V-type proton ATPase 16 kDa proteolipid subunit c (Vha16-1) in Drosophila melanogaster

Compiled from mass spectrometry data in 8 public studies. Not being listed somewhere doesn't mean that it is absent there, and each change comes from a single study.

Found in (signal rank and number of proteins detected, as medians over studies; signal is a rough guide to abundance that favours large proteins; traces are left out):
midgut: no. 550 of 1400 (1 study)
S2R+ cells: no. 1200 of 4200 (1 study)
head: no. 1500 of 5800 (2 studies, 1000 to 2000)
whole body: no. 1800 of 4900 (2 studies, 720 to 2900)

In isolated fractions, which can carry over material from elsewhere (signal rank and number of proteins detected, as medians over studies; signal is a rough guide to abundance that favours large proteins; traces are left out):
L2-4 cells, membranes: no. 760 of 3900 (1 study)
L2-4 cells, final pellet: no. 970 of 3300 (1 study)
L2-4 cells, soluble nuclear extract: no. 1100 of 3800 (1 study)

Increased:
heterozygous atg2 mutation vs mtDNA mutator alone [whole third instar Drosophila melanogaster larvae]: 1.8x (n=4)
heterozygous dilp1 mutation vs mtDNA mutator alone [whole third instar Drosophila melanogaster larvae]: 1.8x (n=4)
Fl(2)d knockdown vs lacZ control knockdown [Drosophila S2R+ cells]: 1.6x (n=4)

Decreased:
P. entomophila infection (16 h) vs uninfected [dissected guts of adult female Drosophila melanogaster]: 2x (n=5)
POLγ exonuclease-deficient mtDNA mutator vs tamas wild-type control [whole third instar Drosophila melanogaster larvae]: 1.6x (n=4)